TCP1 (T-complex protein 1 subunit alpha) in Homo sapiens (entries 1 to 273 of 1368)

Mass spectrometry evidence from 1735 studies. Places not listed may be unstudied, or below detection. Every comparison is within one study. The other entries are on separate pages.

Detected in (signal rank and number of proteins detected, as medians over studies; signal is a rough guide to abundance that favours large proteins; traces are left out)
  HEK293T cells (Homo sapiens with Severe acute respiratory syndrome coronavirus 2)	rank 25 of 5200 (1 study)
  low-grade serous ovarian cancer cells	rank 37 of 3400 (1 study)
  mammary epithelial and breast cancer cell lines	rank 45 of 4300 (1 study)
  U1 cells (Homo sapiens with Human immunodeficiency virus 1)	rank 56 of 6400 (1 study)
  Huh7 xenograft tumor (Homo sapiens with Mus musculus)	rank 49 of 4400 (1 study)
  SK-N-BE(2) cells (Homo sapiens with Human alphaherpesvirus 3)	rank 56 of 5600 (1 study)
  NALM-6 cells	rank 72 of 8100 (1 study)
  IMR-90 cells	rank 75 of 7500 (1 study)
  SK-MEL-239 cells	rank 61 of 4700 (1 study)
  SaOS-2 cells	rank 76 of 7000 (1 study)
  A673 cells	rank 70 of 5900 (2 studies, 55 to 86)
  fibroblasts (Homo sapiens with human cytomegalovirus)	rank 76 of 6600 (1 study)
  HL-60 cells	rank 64 of 4600 (6 studies, 30 to 130)
  EOL-1 cells	rank 73 of 5900 (1 study)
  COR-L24 cells	rank 89 of 8500 (1 study)
  HEL92.1.7 cells	rank 75 of 5800 (1 study)
  Ewing sarcoma cells	rank 84 of 7300 (1 study)
  JJN-3 cells	rank 91 of 8400 (1 study)
  UM-UC-3 cells	rank 64 of 4100 (2 studies, 49 to 79)
  LS180 cells	rank 110 of 11000 (1 study)
  bladder cancer cell lines	rank 71 of 4900 (1 study)
  OCI-AML2 cells	rank 77 of 5200 (2 studies, 58 to 96)
  MOLT-4 cells	rank 82 of 5600 (2 studies, 53 to 110)
  OCI-AML5 cells	rank 85 of 5900 (1 study)
  HUVEC-CS cells	rank 86 of 5900 (1 study)
  KG-1 cells	rank 87 of 6000 (1 study)
  U251 cells	rank 83 of 5400 (3 studies, 70 to 100)
  1321N1 cells	rank 120 of 11000 (1 study)
  NT2-D1 cells	rank 79 of 4800 (1 study)
  KBM-7 cells	rank 99 of 7500 (1 study)
  MD55A3 cells	rank 100 of 7700 (1 study)
  PLB-985 cells	rank 89 of 5900 (1 study)
  SIG-M5 cells	rank 89 of 5800 (1 study)
  GAMG cells	rank 98 of 7000 (2 studies, 90 to 100)
  THP-1 cells (Homo sapiens with Semliki Forest virus)	rank 82 of 4900 (1 study)
  cultured cancer cells	rank 110 of 8300 (1 study)
  PSN1 cells	rank 110 of 8900 (1 study)
  oocytes	rank 54 of 1900 (1 study)
  lymphoma cell lines	rank 120 of 9100 (1 study)
  PL-21 cells	rank 94 of 5700 (1 study)
  SUIT-2.028 cells	rank 52 of 1700 (1 study)
  Kasumi-1 cells	rank 84 of 4500 (3 studies, 74 to 110)
  CD34+ hematopoietic stem/progenitor cells	rank 110 of 7000 (1 study)
  Jurkat cells	rank 92 of 5000 (20 studies, middle half 57 to 160)
  HAP1 cells	rank 110 of 7000 (12 studies, middle half 88 to 140)
  THP-1 macrophages (Homo sapiens with Vaccinia virus)	rank 110 of 7200 (1 study)
  NB4 cells	rank 94 of 4900 (2 studies, 89 to 100)
  H9 embryonic stem cells	rank 92 of 4600 (1 study)
  mesangial cells	rank 110 of 6800 (1 study)
  293T cells	rank 100 of 5400 (2 studies, 83 to 120)
  OECM-1 cells	rank 120 of 6700 (1 study)
  OCI-Ly1 cells	rank 130 of 7900 (1 study)
  SCaBER cells	rank 100 of 5400 (1 study)
  SET-2 cells	rank 110 of 5900 (1 study)
  293T cells (Homo sapiens with Severe acute respiratory syndrome coronavirus 2)	rank 120 of 7600 (1 study)
  SCC13 cells	rank 94 of 4400 (1 study)
  SeAx cells	rank 84 of 3500 (1 study)
  OV81.2 cells	rank 120 of 7200 (1 study)
  MKL-1 cells (Homo sapiens with Merkel cell polyomavirus)	rank 90 of 3900 (1 study)
  JeKo-1 cells	rank 110 of 5500 (1 study)
  HCCLM3 cells	rank 110 of 5800 (1 study)
  Expi293F cells	rank 84 of 3400 (1 study)
  bone marrow mesenchymal progenitor cells	rank 85 of 3500 (1 study)
  enteroids	rank 120 of 6300 (1 study)
  DKFZ-BT40 cells	rank 110 of 5600 (1 study)
  K562 cells	rank 110 of 5900 (24 studies, middle half 82 to 190)
  UT-7 cells	rank 110 of 5900 (1 study)
  HCT116 cells	rank 100 of 5100 (34 studies, middle half 73 to 140)
  GP2d cells	rank 120 of 6200 (1 study)
  ME-1 cells	rank 110 of 5800 (1 study)
  RKO cells	rank 110 of 5200 (9 studies, middle half 97 to 140)
  C1R cells	rank 72 of 2200 (1 study)
  HPNE cells	rank 110 of 4900 (1 study)
  cervical squamous cell carcinoma cells	rank 120 of 6300 (1 study)
  iPS cells	rank 90 of 3400 (5 studies, 76 to 250)
  H1299 cells	rank 130 of 7300 (3 studies, 100 to 140)
  A549-hACE2 cells (Homo sapiens with Severe acute respiratory syndrome coronavirus 2)	rank 130 of 6700 (1 study)
  NCI-H1650 cells	rank 91 of 3300 (1 study)
  Flp-In 293 cells	rank 140 of 7700 (1 study)
  bone marrow reticulocytes	rank 66 of 1700 (1 study)
  U-937 cells	rank 110 of 4900 (7 studies, 48 to 300)
  lymphoblastoid cells	rank 96 of 3600 (2 studies, 69 to 120)
  H1944 cells	rank 82 of 2700 (1 study)
  WM-266-4 cells	rank 79 of 2500 (1 study)
  MDA-MB-231-LM2 cells	rank 120 of 5600 (1 study)
  Caco-2 cells (Homo sapiens with Severe acute respiratory syndrome coronavirus 2)	rank 110 of 5100 (4 studies, 98 to 210)
  SUM159PT cells	rank 120 of 5600 (6 studies, 84 to 280)
  SD-1 cells	rank 120 of 5700 (1 study)
  medulloblastoma tumor	rank 150 of 8300 (1 study)
  Patu-T cells	rank 85 of 2800 (1 study)
  liver sinusoidal endothelial cells	rank 130 of 6800 (1 study)
  T-REx-293 cells	rank 140 of 7100 (2 studies, 77 to 200)
  WM239A cells	rank 140 of 7200 (1 study)
  LS174T cells	rank 110 of 4700 (2 studies, 95 to 130)
  A431/CCKBR cells	rank 98 of 3500 (1 study)
  NCI-H660 cells	rank 160 of 9500 (1 study)
  MDA-MB-468 cells	rank 120 of 5600 (5 studies, 81 to 160)
  A549-hACE2 cells	rank 140 of 6700 (1 study)
  germinal vesicle oocytes	rank 130 of 6000 (1 study)
  SNU-423 cells	rank 140 of 6600 (1 study)
  A375 cells	rank 120 of 5600 (16 studies, middle half 110 to 280)
  A1847 cells	rank 110 of 4400 (1 study)
  DLD-1 cells	rank 100 of 3800 (9 studies, middle half 91 to 140)
  SiHa cells (Homo sapiens with Human papillomavirus type 16)	rank 110 of 3900 (1 study)
  2-cell embryo	rank 130 of 6100 (1 study)
  H4 neuroglioma cells	rank 100 of 3500 (1 study)
  ERα-CALUX cells	rank 120 of 4700 (1 study)
  LNCaP-abl cells	rank 74 of 1900 (1 study)
  A431 cells	rank 140 of 6200 (4 studies, 84 to 240)
  A549 cells (Homo sapiens with Human adenovirus C serotype 5)	rank 130 of 5600 (1 study)
  HEK293T cells	rank 120 of 4700 (50 studies, middle half 72 to 190)
  KMS-34 cells	rank 120 of 4700 (1 study)
  WaGa cells (Homo sapiens with Merkel cell polyomavirus)	rank 110 of 4200 (1 study)
  N/TERT keratinocytes	rank 120 of 4700 (1 study)
  SNU-C5 cells (Homo sapiens with Escherichia coli)	rank 170 of 9100 (1 study)
  induced pluripotent stem cells	rank 140 of 7000 (20 studies, middle half 120 to 220)
  intestinal epithelial cell monolayers	rank 130 of 5500 (1 study)
  KG-1a cells	rank 140 of 6000 (1 study)
  ovarian clear cell carcinoma cells	rank 140 of 6100 (1 study)
  OCI cells	rank 94 of 2900 (1 study)
  SKOV3-IP1 cells	rank 140 of 6300 (1 study)
  1BR3-hTERT cells	rank 150 of 7400 (1 study)
  WPMY-1 cells	rank 98 of 3100 (1 study)
  HEK293A cells	rank 120 of 4400 (1 study)
  LS1034 cells	rank 160 of 7900 (1 study)
  Huh7 cells (Homo sapiens with SARS coronavirus)	rank 140 of 6500 (1 study)
  Ewing sarcoma xenograft tumors (Homo sapiens with Mus musculus)	rank 130 of 5600 (1 study)
  KARPAS-45 cells	rank 100 of 3400 (1 study)
  HEK293 cells	rank 130 of 5300 (54 studies, middle half 80 to 220)
  LNCaP AI cells	rank 150 of 6700 (1 study)
  MOLM-13 cells	rank 130 of 4800 (4 studies, 86 to 190)
  medulloblastoma	rank 160 of 7700 (2 studies, 140 to 180)
  RS4;11 cells	rank 140 of 5800 (1 study)
  SW480 cells	rank 150 of 6500 (9 studies, middle half 110 to 220)
  A549-ACE2 cells	rank 140 of 5700 (3 studies, 79 to 150)
  pancreatic neuroendocrine neoplasm	rank 150 of 7000 (1 study)
  P12-ICHIKAWA cells	rank 100 of 3300 (1 study)
  RD cells (Homo sapiens with Enterovirus A71)	rank 93 of 2600 (1 study)
  bone marrow stromal stem cells	rank 110 of 3700 (1 study)
  THP-1 cells	rank 120 of 4400 (20 studies, middle half 93 to 190)
  iPSC-derived myoblasts	rank 140 of 5700 (1 study)
  iPSC-derived neuronal cells	rank 160 of 7600 (1 study)
  reticulocytes	rank 64 of 1200 (1 study)
  HFFF2 cells (Homo sapiens with Human betaherpesvirus 5)	rank 160 of 6800 (1 study)
  tumor pericytes	rank 140 of 5600 (1 study)
  HFFF-TERT fibroblasts (Homo sapiens with human cytomegalovirus)	rank 140 of 5800 (1 study)
  Hep3B2.1-7 cells	rank 160 of 6600 (1 study)
  HBEC3-KT cells	rank 130 of 4600 (1 study)
  cortical plate	rank 98 of 2600 (1 study)
  retinal pigment epithelium	rank 160 of 7100 (1 study)
  NCM460 cells	rank 71 of 1300 (1 study)
  SW620 cells	rank 140 of 5000 (6 studies, 80 to 200)
  MCF7 and T47D cells	rank 170 of 7400 (1 study)
  RD cells	rank 170 of 7700 (2 studies, 110 to 230)
  kidney tubular epithelial cells	rank 190 of 9200 (1 study)
  BJ-5ta cells	rank 160 of 6400 (1 study)
  SUIT-2 cells	rank 94 of 2300 (2 studies, 90 to 98)
  iPSC-derived dopaminergic neurons	rank 180 of 8800 (1 study)
  SK-N-BE(2) cells	rank 160 of 6600 (2 studies, 57 to 260)
  iPSC-derived cortical neurons	rank 150 of 5500 (2 studies, 100 to 190)
  giant cell tumor of bone cells	rank 170 of 7000 (1 study)
  PC-3 cells	rank 150 of 5800 (10 studies, middle half 130 to 290)
  T2 cells	rank 140 of 4700 (1 study)
  glioma stem cells	rank 170 of 7000 (3 studies, 160 to 240)
  SKM-1 cells	rank 160 of 6000 (1 study)
  Huh1 cells	rank 150 of 5900 (2 studies, 94 to 210)
  PANC-1 cells	rank 120 of 3800 (10 studies, middle half 110 to 160)
  iPSC-derived astrocytes (Homo sapiens with JC polyomavirus)	rank 180 of 7600 (1 study)
  A549-ACE2 cells (Homo sapiens with Severe acute respiratory syndrome-related coronavirus)	rank 150 of 5700 (1 study)
  KYSE-270 cells	rank 180 of 8300 (1 study)
  HEK293 Flp-In cells	rank 180 of 8400 (1 study)
  cortical organoids	rank 140 of 4800 (5 studies, 66 to 180)
  placenta barrier model	rank 170 of 7000 (1 study)
  NCI-H1568 cells	rank 170 of 7200 (1 study)
  SH-SY5Y cells	rank 170 of 7100 (16 studies, middle half 130 to 220)
  C-28/I2 cells	rank 130 of 3800 (1 study)
  UMRC-2 cells	rank 100 of 2400 (1 study)
  BT12 cells	rank 99 of 2400 (1 study)
  OE33 cells	rank 140 of 4600 (2 studies, 130 to 140)
  peripheral blood leukemia cells	rank 150 of 5600 (3 studies, 130 to 200)
  MOLT-16 cells	rank 120 of 3400 (1 study)
  A549-ACE2 cells (Homo sapiens with Severe acute respiratory syndrome coronavirus 2)	rank 160 of 5700 (3 studies, 91 to 170)
  HPB-ALL cells	rank 120 of 3200 (1 study)
  LNCaP cells	rank 140 of 5000 (8 studies, middle half 130 to 190)
  pancreatic duct-like organoids	rank 150 of 5200 (2 studies, 140 to 150)
  naive pluripotent stem cells	rank 140 of 4300 (1 study)
  Flp-In T-REx 293 cells	rank 190 of 8300 (1 study)
  organotypic epidermis	rank 170 of 6700 (1 study)
  trophectoderm-like cells	rank 190 of 8600 (1 study)
  HFFF-TERT fibroblasts (Homo sapiens with Human betaherpesvirus 5)	rank 170 of 7000 (2 studies)
  U2OS cells	rank 140 of 4800 (20 studies, middle half 91 to 190)
  Burkitt lymphoma tumor	rank 140 of 4900 (1 study)
  hTERT RPE-1 cells	rank 180 of 7100 (3 studies, 140 to 260)
  LM2 cells	rank 180 of 7400 (1 study)
  MIA PaCa-2 cells	rank 150 of 5100 (13 studies, middle half 120 to 230)
  Calu-3 cells (Homo sapiens with Severe acute respiratory syndrome coronavirus 2)	rank 180 of 7400 (4 studies, 140 to 310)
  NCI-H838 cells	rank 120 of 3100 (1 study)
  SW1710 cells	rank 100 of 2500 (1 study)
  786-O cells	rank 91 of 1900 (2 studies, 59 to 120)
  gastric cancer cell lines	rank 180 of 7500 (1 study)
  MM6 cells	rank 160 of 5900 (1 study)
  stem cell-derived cerebral organoids	rank 160 of 5600 (1 study)
  iPSC-derived neural cells	rank 190 of 8300 (1 study)
  acute myeloid leukemia cells	rank 140 of 4300 (1 study)
  induced neurons	rank 160 of 5900 (5 studies, 110 to 220)
  pluripotent stem cell-derived neurons	rank 140 of 4100 (1 study)
  Ramos cells	rank 140 of 4500 (5 studies, 57 to 200)
  OCI-AML3 cells	rank 140 of 4300 (3 studies, 97 to 310)
  KM12L4a cells	rank 160 of 5600 (1 study)
  MO3.13 cells	rank 92 of 1800 (4 studies, 52 to 200)
  ALL-SIL cells	rank 120 of 3300 (1 study)
  osteosarcoma cells	rank 180 of 7100 (1 study)
  MelJuSo cells	rank 150 of 5000 (2 studies, 150 to 160)
  A549 cells (Homo sapiens with Simian adenovirus Y25 with Severe acute respiratory syndrome coronavirus 2)	rank 170 of 6400 (1 study)
  HFFF-TERT fibroblasts	rank 180 of 6900 (2 studies, 130 to 230)
  iPSC-derived neurons	rank 180 of 6800 (6 studies, 75 to 260)
  HFFF-TERT fibroblasts (Homo sapiens with Vaccinia virus)	rank 180 of 6900 (2 studies, 140 to 220)
  SK-MEL-28 cells	rank 180 of 7000 (2 studies, 150 to 220)
  naive T cells	rank 160 of 5400 (1 study)
  brainstem organoids	rank 120 of 3000 (1 study)
  Huh7 cells (Homo sapiens with Severe acute respiratory syndrome coronavirus 2)	rank 170 of 5900 (2 studies, 160 to 180)
  GSC456 glioblastoma stem cells	rank 180 of 7000 (1 study)
  iPSC-derived podocytes	rank 130 of 3400 (1 study)
  neural stem cell spheroids	rank 110 of 2600 (1 study)
  TT cells	rank 200 of 8100 (1 study)
  dermal microvascular endothelial cells	rank 180 of 6700 (2 studies, 130 to 230)
  SK-N-SH cells (Homo sapiens with Japanese encephalitis virus)	rank 130 of 3200 (1 study)
  SNU-C5 cells	rank 200 of 8000 (1 study)
  cholangiocytes	rank 190 of 7500 (1 study)
  HepAD38 cells	rank 150 of 4400 (1 study)
  HFF-1 cells (Homo sapiens with Human betaherpesvirus 5)	rank 160 of 5100 (1 study)
  CHLA-266 cells	rank 120 of 2700 (1 study)
  iPSC-derived cardiac cells	rank 180 of 6800 (1 study)
  stem cell-derived cardiomyocyte aggregates	rank 140 of 4000 (1 study)
  PEER cells	rank 130 of 3400 (1 study)
  92-1 cells	rank 120 of 2900 (1 study)
  cancer-associated fibroblasts	rank 190 of 6700 (2 studies, 120 to 250)
  Mono-Mac-6 cells	rank 180 of 6000 (1 study)
  PeTa cells	rank 140 of 3700 (1 study)
  cancer cell lines	rank 190 of 6900 (2 studies, 66 to 310)
  olfactory neuroepithelial cells	rank 120 of 2900 (1 study)
  SK-N-SH cells (Homo sapiens with West Nile virus)	rank 130 of 3200 (1 study)
  MAST109 cells	rank 220 of 8700 (1 study)
  urothelial cells	rank 200 of 7500 (1 study)
  SK-N-SH cells	rank 130 of 3300 (1 study)
  iPSC-derived retinal pigment epithelium	rank 200 of 7600 (1 study)
  Caki-1 cells	rank 110 of 2200 (3 studies, 44 to 220)
  LM3 cells	rank 170 of 5300 (1 study)
  luminal progenitor cells	rank 180 of 5800 (1 study)
  KM12SM cells	rank 190 of 6700 (1 study)
  urothelial cells (Homo sapiens with BK polyomavirus)	rank 200 of 7500 (1 study)
  QBI-293 cells	rank 200 of 7000 (1 study)
  ECRF24 cells	rank 140 of 3300 (1 study)
  SW480 and SW620 cells	rank 140 of 3700 (1 study)
  MEL202 R625G-DEG cells	rank 210 of 7900 (1 study)
  renal proximal tubular epithelial cells (Homo sapiens with BK polyomavirus)	rank 210 of 7500 (1 study)
  differentiated neural progenitor cells	rank 180 of 5900 (1 study)
  lentoid bodies	rank 220 of 8700 (1 study)
  A549 cells (Homo sapiens with Influenza B virus)	rank 170 of 5300 (1 study)
  activated CD4+ T cells	rank 140 of 3400 (1 study)
  memory T cells	rank 180 of 5500 (1 study)
  RERF-LC-KJ cells	rank 140 of 3300 (1 study)
  ChiPS4 cells	rank 150 of 3900 (1 study)
  SUP-T1 cells	rank 130 of 2700 (2 studies, 97 to 150)
  OKF6/TERT1 cells	rank 160 of 4100 (1 study)
  cerebral organoids	rank 180 of 5400 (9 studies, middle half 140 to 400)
  HPDE cells	rank 120 of 2500 (1 study)
  skeletal muscle myotubes	rank 140 of 3400 (2 studies, 140 to 150)
  SK-HEP-1 cells	rank 150 of 3600 (1 study)
  Mast97 cells	rank 230 of 8700 (1 study)
  renal proximal tubular epithelial cells	rank 210 of 7500 (1 study)
  CD34+ bone marrow cells	rank 160 of 4100 (1 study)
  SW48 cells	rank 140 of 3400 (1 study)